SF3A2 – Splicing factor 3A subunit 2 in Sus scrofa

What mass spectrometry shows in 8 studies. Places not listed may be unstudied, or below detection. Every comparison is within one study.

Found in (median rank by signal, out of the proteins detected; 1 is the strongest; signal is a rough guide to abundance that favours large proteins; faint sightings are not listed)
• lung; rank 2000 of 6100 (1 study)
• airway leukocytes; rank 1500 of 2400 (1 study)
• lung lower lobe; rank 1900 of 3200 (1 study)
• pituitary gland; rank 3000 of 6400 (1 study)
• pancreas; rank 3200 of 6000 (1 study)
• anterior pituitary cells; rank 3300 of 6400 (1 study)
• longissimus dorsi muscle; rank 3100 of 5100 (1 study)

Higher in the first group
• Duchenne muscular dystrophy model (DMD exon 52 deletion) vs wild type, in skeletal muscle (tibialis cranialis) of 3.5-month-old pigs: 1.7x (n=3)

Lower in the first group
• 6 months vs 0 months old, large-body Lijiang pigs, in longissimus dorsi muscle of large-body Lijiang pigs: 1.9x (n=3)
• 6 months vs 0 months old, small-body Lijiang pigs, in longissimus dorsi muscle of small-body Lijiang pigs: 1.5x (n=3)